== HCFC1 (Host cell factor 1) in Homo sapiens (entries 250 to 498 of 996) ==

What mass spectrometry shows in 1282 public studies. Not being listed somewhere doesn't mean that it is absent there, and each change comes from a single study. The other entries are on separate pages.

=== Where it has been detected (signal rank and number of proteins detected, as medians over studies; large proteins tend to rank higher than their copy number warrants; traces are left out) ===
* meningioma — rank 520 of 2100 (1 study)
* prostate cancer organoids — rank 950 of 7100 (1 study)
* trophectoderm-like cells — rank 1000 of 8600 (1 study)
* EBC-1 cells — rank 800 of 5000 (2 studies, 720 to 870)
* PeTa cells — rank 690 of 3700 (1 study)
* pancreatic cancer cell lines — rank 670 of 3500 (1 study)
* LN-229 cells — rank 610 of 2900 (1 study)
* 92-1 cells — rank 620 of 2900 (1 study)
* MNT-1 cells — rank 870 of 5800 (2 studies, 500 to 1200)
* pericytes (Homo sapiens with Human immunodeficiency virus 1 with Severe acute respiratory syndrome coronavirus 2) — rank 930 of 6500 (1 study)
* N/TERT-1 keratinocytes — rank 960 of 6900 (1 study)
* neuroblastoma cells — rank 600 of 2700 (2 studies, 470 to 730)
* RPMI-8226 cells — rank 810 of 4900 (3 studies, 390 to 1100)
* SUM159PT cells — rank 870 of 5600 (5 studies, 330 to 2200)
* DKFZ-BT66 cells — rank 890 of 5700 (1 study)
* HSB-2 cells — rank 680 of 3300 (1 study)
* iPSC-derived podocytes — rank 680 of 3400 (1 study)
* NB4 cells — rank 820 of 4900 (2 studies, 650 to 990)
* U251 cells — rank 860 of 5400 (3 studies, 790 to 970)
* BT-474 cells — rank 900 of 5800 (4 studies, 420 to 1300)
* PNT1A cells — rank 860 of 5300 (1 study)
* HEK293 Flp-In cells — rank 1100 of 8400 (1 study)
* OCI cells — rank 630 of 2900 (1 study)
* TT cells — rank 1100 of 8100 (1 study)
* neural progenitor cells — rank 900 of 5700 (5 studies, 510 to 1500)
* HLE-B3 cells — rank 810 of 4600 (1 study)
* NIH:OVCAR-3 cells — rank 840 of 4900 (1 study)
* SEM cells — rank 1100 of 8100 (1 study)
* AC16 cells (Homo sapiens with Severe acute respiratory syndrome coronavirus 2) — rank 790 of 4400 (1 study)
* SK-N-SH cells (Homo sapiens with West Nile virus) — rank 680 of 3200 (1 study)
* A1847 cells — rank 790 of 4400 (1 study)
* iPSC-derived cardiac cells — rank 990 of 6800 (1 study)
* OCI-AML3 cells — rank 860 of 5100 (2 studies, 560 to 1200)
* luminal progenitor cells — rank 920 of 5800 (1 study)
* KM12C cells — rank 1000 of 6800 (1 study)
* A549 cells (Homo sapiens with Influenza B virus) — rank 890 of 5300 (1 study)
* HMC3 cells — rank 1100 of 8100 (2 studies, 1000 to 1200)
* neurons — rank 930 of 5800 (1 study)
* DKFZ-BT40 cells — rank 920 of 5600 (1 study)
* LUHMES cells — rank 840 of 4700 (2 studies, 750 to 940)
* breast cell lines — rank 600 of 2300 (1 study)
* hepatic progenitor cells — rank 720 of 3400 (1 study)
* NT2-D1 cells — rank 860 of 4800 (1 study)
* ERα-CALUX cells — rank 850 of 4700 (1 study)
* K562 cells — rank 960 of 5900 (23 studies, middle half 690 to 1100)
* SCaBER cells — rank 920 of 5400 (1 study)
* SW48 cells — rank 720 of 3400 (1 study)
* HK-2 cells (Homo sapiens with Severe acute respiratory syndrome coronavirus 2) — rank 820 of 4300 (1 study)
* NT2 cells — rank 980 of 6100 (2 studies, 800 to 1200)
* melanoma — rank 1100 of 7300 (3 studies, 860 to 1500)
* BeWo b30 cells — rank 800 of 4000 (1 study)
* MelJuSo cells — rank 900 of 5000 (2 studies, 670 to 1100)
* pancreatic cancer cells — rank 1000 of 6300 (3 studies, 620 to 1200)
* MRC-5 cells — rank 750 of 3500 (1 study)
* ovarian tumor — rank 1100 of 7300 (3 studies, 560 to 1300)
* A431/CCKBR cells — rank 760 of 3500 (1 study)
* double-positive cells — rank 970 of 5800 (1 study)
* Ramos cells — rank 860 of 4500 (5 studies, 740 to 1400)
* iPSC-derived cardiomyocyte differentiation culture — rank 850 of 4400 (1 study)
* HCT116 cells — rank 950 of 5400 (32 studies, middle half 790 to 1100)
* KM12SM cells — rank 1100 of 6700 (1 study)
* LPS141 cells — rank 1100 of 6600 (1 study)
* ChiPS4 cells — rank 800 of 3900 (1 study)
* pancreatic neuroendocrine neoplasm — rank 1100 of 7000 (1 study)
* A549 cells — rank 1000 of 6200 (29 studies, middle half 890 to 1400)
* Huh1 cells — rank 1000 of 5900 (2 studies, 430 to 1600)
* MV4-11 cells — rank 1100 of 6700 (5 studies, 700 to 1400)
* kidney tubulointerstitium — rank 1100 of 6800 (1 study)
* THP-1 cells — rank 870 of 4400 (20 studies, middle half 700 to 1000)
* SW480 and SW620 cells — rank 790 of 3700 (1 study)
* OVCAR-3 cells — rank 1100 of 7300 (3 studies, 960 to 1900)
* pheochromocytoma cells — rank 790 of 3600 (1 study)
* SNU-387 cells — rank 1000 of 6300 (2 studies, 400 to 1700)
* iPSC-derived myoblasts — rank 990 of 5700 (1 study)
* HL-60 cells — rank 890 of 4600 (6 studies, 320 to 3000)
* Expi293F cells — rank 770 of 3400 (1 study)
* bladder cancer cell lines — rank 920 of 4900 (1 study)
* PC-3 cells — rank 950 of 5200 (9 studies, middle half 920 to 1300)
* pancreatic stellate cells — rank 860 of 4200 (1 study)
* activated CD4+ T cells — rank 780 of 3400 (1 study)
* LS1034 cells — rank 1200 of 7900 (1 study)
* H4 cells — rank 950 of 5100 (1 study)
* astrocytes (Homo sapiens with Human immunodeficiency virus 1 with Severe acute respiratory syndrome coronavirus 2) — rank 990 of 5600 (1 study)
* H441 cells — rank 1200 of 7600 (3 studies, 750 to 1600)
* NBL-S cells — rank 840 of 3900 (1 study)
* MDA-MB-231 cells — rank 910 of 4600 (36 studies, middle half 550 to 1200)
* LGG275 astrocytoma cells — rank 980 of 5300 (1 study)
* SW1463 cells — rank 1300 of 8600 (1 study)
* RD cells (Homo sapiens with Enterovirus A71) — rank 690 of 2600 (1 study)
* T cells — rank 840 of 3700 (7 studies, 250 to 1300)
* T24 cells — rank 750 of 3000 (3 studies, 720 to 1100)
* adipose tissue mast cells — rank 750 of 3000 (1 study)
* iPSC-derived microglia — rank 1100 of 6700 (2 studies, 710 to 1500)
* PSN1 cells — rank 1300 of 8900 (1 study)
* astrocytes (Homo sapiens with Severe acute respiratory syndrome coronavirus 2) — rank 1000 of 5600 (1 study)
* hTERT RPE-1 cells — rank 1200 of 7100 (3 studies, 540 to 1600)
* AsPC-1 cells — rank 880 of 4000 (3 studies, 570 to 1100)
* HFF-1 cells (Homo sapiens with Human betaherpesvirus 5) — rank 990 of 5100 (1 study)
* retinal pigment epithelium — rank 1200 of 7100 (1 study)
* iPSC-derived endothelial cells — rank 1100 of 6700 (1 study)
* ES-2 cells — rank 970 of 4800 (1 study)
* H460 cells — rank 970 of 4800 (2 studies, 960 to 980)
* HCT-15 cells — rank 1100 of 5900 (2 studies, 320 to 1800)
* cancer-associated fibroblasts — rank 1200 of 6700 (2 studies, 670 to 1600)
* cartilage chondrocytes — rank 790 of 3100 (1 study)
* MOLM-13 cells — rank 990 of 4800 (4 studies, 730 to 1300)
* C1R cells — rank 670 of 2200 (1 study)
* induced neurons — rank 1100 of 5900 (5 studies, 170 to 1500)
* OVSAHO cells — rank 1000 of 5000 (1 study)
* 2102Ep cells — rank 820 of 3200 (1 study)
* LNCaP cells — rank 1000 of 5000 (8 studies, middle half 870 to 1300)
* skin mast cells — rank 780 of 2900 (1 study)
* SK-OV-3 cells — rank 910 of 3900 (5 studies, 280 to 1500)
* aortic smooth muscle cells — rank 1100 of 5300 (1 study)
* LM3 cells — rank 1100 of 5300 (1 study)
* low-density neutrophils — rank 830 of 3200 (1 study)
* A549-ACE2 cells (Homo sapiens with Severe acute respiratory syndrome-related coronavirus) — rank 1100 of 5700 (1 study)
* brainstem organoids — rank 800 of 3000 (1 study)
* HaCaT cells — rank 920 of 3900 (7 studies, 640 to 1300)
* AMO-1 cells — rank 920 of 3900 (2 studies, 620 to 1200)
* oral squamous cell carcinoma tissue — rank 600 of 1700 (1 study)
* Hs 578T cells — rank 1100 of 5600 (2 studies, 560 to 1600)
* brain endothelial cells — rank 1400 of 8500 (1 study)
* Caco-2 cells — rank 1000 of 4900 (6 studies, 540 to 1800)
* GAMG cells — rank 1200 of 7000 (2 studies, 800 to 1700)
* telencephalic organoids — rank 1100 of 5900 (1 study)
* HPAC cells — rank 970 of 4300 (2 studies, 730 to 1200)
* bone marrow leukemic blasts — rank 690 of 2200 (1 study)
* H1299 cells — rank 1300 of 7300 (3 studies, 1200 to 2500)
* mesenchymal stem cells — rank 1200 of 6300 (3 studies, 1200 to 2000)
* kidney cortex — rank 900 of 3600 (2 studies, 330 to 1500)
* HFFF2 cells — rank 1200 of 6700 (1 study)
* DAOY cells — rank 1200 of 5900 (2 studies, 940 to 1400)
* midbrain organoids — rank 1000 of 4400 (2 studies, 630 to 1400)
* NCI-H1650 cells — rank 880 of 3300 (1 study)
* ARPE-19 cells — rank 1200 of 6600 (2 studies, 840 to 1600)
* HUVEC — rank 1200 of 6300 (6 studies, 390 to 1500)
* internal thoracic artery endothelial cells — rank 840 of 3000 (1 study)
* MIA PaCa-2 cells — rank 1100 of 5200 (10 studies, middle half 730 to 1300)
* OKF6/TERT1 cells — rank 990 of 4100 (1 study)
* CD8+ T cell clones — rank 820 of 2800 (1 study)
* AML blasts — rank 1200 of 5800 (2 studies, 510 to 1800)
* SUP-T1 cells — rank 800 of 2700 (2 studies, 530 to 1100)
* DLD-1 cells — rank 1000 of 4200 (8 studies, middle half 930 to 1300)
* MCF10A cells — rank 1000 of 4500 (10 studies, middle half 860 to 1300)
* BxPC-3 cells — rank 900 of 3300 (3 studies)
* Panc-1 cells — rank 1200 of 5900 (7 studies, 540 to 2000)
* kidney tubular epithelial cells — rank 1500 of 9200 (1 study)
* brain microvascular endothelial cells — rank 1100 of 4900 (5 studies, 940 to 1700)
* DU145 cells — rank 1200 of 6200 (2 studies, 1100 to 1400)
* WM239A cells — rank 1300 of 7200 (1 study)
* pancreatic duct-like organoids — rank 1100 of 5200 (2 studies, 800 to 1500)
* SK-MEL-2 cells — rank 1300 of 6600 (1 study)
* pluripotent stem cells — rank 1200 of 5600 (1 study)
* bone marrow — rank 990 of 3800 (2 studies, 910 to 1100)
* JHOC-5 cells — rank 1300 of 6900 (2 studies, 1200 to 1400)
* PC-3 and PC-3M cells — rank 820 of 2600 (1 study)
* astrocytes — rank 1000 of 4000 (3 studies, 260 to 2400)
* CHME3 cells — rank 990 of 3800 (1 study)
* NCI-H2030 cells — rank 1200 of 5600 (2 studies, 1100 to 1300)
* BE(2)-C cells — rank 1200 of 5400 (2 studies, 930 to 1500)
* Huh7 cells — rank 1400 of 7000 (12 studies, middle half 900 to 1700)
* lung endothelial cells — rank 1500 of 8500 (1 study)
* SCC-25 cells — rank 930 of 3300 (1 study)
* valve interstitial cells — rank 1400 of 7600 (1 study)
* CHP-212 cells — rank 710 of 1900 (1 study)
* OVCAR-8 cells — rank 1300 of 6000 (3 studies, 670 to 2000)
* bone marrow plasma cells — rank 1200 of 4900 (2 studies, 470 to 1800)
* VL-17A cells — rank 1300 of 6100 (1 study)
* SK-MEL-147 cells — rank 1500 of 8000 (1 study)
* fibroblasts — rank 1200 of 5700 (6 studies, 740 to 1700)
* blood neutrophils — rank 1000 of 3900 (8 studies, middle half 930 to 1100)
* NCI-H1975 cells — rank 1200 of 5500 (2 studies, 970 to 1500)
* liver sinusoidal endothelial cells — rank 1400 of 6800 (1 study)
* dental pulp stem cells — rank 1100 of 4400 (1 study)
* H226 cells — rank 930 of 3100 (1 study)
* HMy2.C1R cells — rank 1500 of 7700 (1 study)
* AML cells — rank 1300 of 5800 (4 studies, 280 to 1600)
* WPMY-1 cells — rank 930 of 3100 (1 study)
* MFM223 and MDA-MB-231 cells — rank 1400 of 6900 (1 study)
* kidney endothelial cells — rank 1500 of 8500 (1 study)
* aortic endothelial cells — rank 1300 of 6100 (2 studies, 1300 to 1400)
* ovarian carcinoma — rank 1100 of 4400 (1 study)
* A431 cells — rank 1300 of 6200 (4 studies, 480 to 2200)
* mobilized peripheral blood CD34+ cells — rank 1500 of 8300 (1 study)
* CaOV3 cells — rank 1200 of 5000 (1 study)
* kidney tubules — rank 1200 of 5000 (1 study)
* frontal lobe — rank 920 of 3000 (1 study)
* MAST109 cells — rank 1600 of 8700 (1 study)
* pancreatic islets — rank 1200 of 4700 (3 studies, 740 to 1900)
* medial ganglionic eminence — rank 470 of 760 (1 study)
* EGI-1 cells — rank 1300 of 5800 (1 study)
* UPMM3 cells — rank 970 of 3200 (1 study)
* lateral ganglionic eminence — rank 480 of 770 (1 study)
* A549 cells (Homo sapiens with Severe acute respiratory syndrome coronavirus 2) — rank 1100 of 4100 (4 studies, 740 to 1600)
* BLM cells — rank 1500 of 7700 (1 study)
* umbilical vein endothelial cells — rank 1300 of 5400 (5 studies, 1100 to 2800)
* Mast97 cells — rank 1600 of 8700 (1 study)
* SK-BR-3 cells — rank 1300 of 5600 (3 studies, 520 to 2100)
* WM-266-4 cells — rank 860 of 2500 (1 study)
* neutrophils — rank 960 of 3100 (4 studies, 740 to 2000)
* HEL cells — rank 1300 of 5500 (1 study)
* bronchial epithelial cells (Homo sapiens with Severe acute respiratory syndrome coronavirus 2) — rank 1300 of 5400 (1 study)
* MO3.13 cells — rank 750 of 1800 (4 studies, 410 to 1400)
* craniopharyngioma — rank 1100 of 3600 (1 study)
* SK-MEL-239 cells — rank 1200 of 4700 (1 study)
* Ishikawa cells — rank 1300 of 5400 (2 studies, 770 to 1800)
* iPSC-derived cortical neurons — rank 1300 of 5500 (2 studies, 1000 to 1600)
* liver endothelial cells — rank 1600 of 8400 (1 study)
* NLF cells — rank 1100 of 3600 (1 study)
* IMR-32 cells — rank 1000 of 3200 (1 study)
* iPSC-derived neurons — rank 1500 of 6800 (6 studies, 500 to 2400)
* kidney organoids — rank 1100 of 3800 (2 studies, 850 to 1400)
* iPSC-derived astrocytes (Homo sapiens with JC polyomavirus) — rank 1600 of 7600 (1 study)
* NCI-H838 cells — rank 1000 of 3100 (1 study)
* NCH82 cells — rank 920 of 2600 (1 study)
* placenta barrier model — rank 1500 of 7000 (1 study)
* bronchial epithelial cells (Homo sapiens with Severe acute respiratory syndrome-related coronavirus) — rank 1300 of 5400 (1 study)
* iPSC-derived dopaminergic neurons — rank 1700 of 8800 (1 study)
* choroid plexus organoids — rank 1400 of 6300 (1 study)
* cerebellar white matter — rank 550 of 890 (1 study)
* pancreatic tumor — rank 1600 of 7600 (3 studies, 1100 to 1700)
* tonsil — rank 1300 of 5000 (1 study)
* patient-derived glioblastoma cells — rank 1200 of 4100 (1 study)
* cardiac endothelial cells — rank 1700 of 8400 (1 study)
* hepatocyte-like cells — rank 1100 of 3300 (1 study)
* iPSC-derived cardiomyocytes — rank 1300 of 4600 (8 studies, middle half 840 to 1700)
* lung tumor — rank 1300 of 4700 (5 studies, 470 to 2600)
* Huh7 xenograft tumor (Homo sapiens with Mus musculus) — rank 1200 of 4400 (1 study)
* cardiac organoids — rank 1400 of 5200 (2 studies, 880 to 1800)
* articular chondrocytes — rank 1600 of 7200 (1 study)
* pancreatic ductal adenocarcinoma cells — rank 710 of 1400 (1 study)
* leukemic stem/progenitor cells — rank 1700 of 7800 (1 study)
* glioblastoma stem cells — rank 1000 of 2900 (2 studies, 870 to 1200)
* UPMD2 cells — rank 1100 of 3200 (1 study)
* H1975 cells — rank 1000 of 3000 (1 study)
* ABC-1 cells — rank 1100 of 3300 (1 study)
* enteroids — rank 1500 of 6300 (1 study)
* N/TERT keratinocytes — rank 1300 of 4700 (1 study)
* AC16 cells — rank 1500 of 6500 (2 studies, 1100 to 1900)
* colon — rank 1200 of 4400 (6 studies, 550 to 2100)
* cerebellar cortex — rank 640 of 1100 (2 studies, 550 to 740)
* diffuse intrinsic pontine glioma cells — rank 970 of 2600 (1 study)
* U-87 MG cells — rank 1400 of 5200 (4 studies, 950 to 1600)
* RPTEC/TERT1 cells — rank 1100 of 3300 (2 studies, 1000 to 1200)
* KM12 cells — rank 1400 of 5500 (2 studies, 1300 to 1500)
* KCNR cells — rank 1800 of 8700 (1 study)
* H1688 cells — rank 890 of 2200 (1 study)
* endothelial colony forming cells — rank 1700 of 8300 (1 study)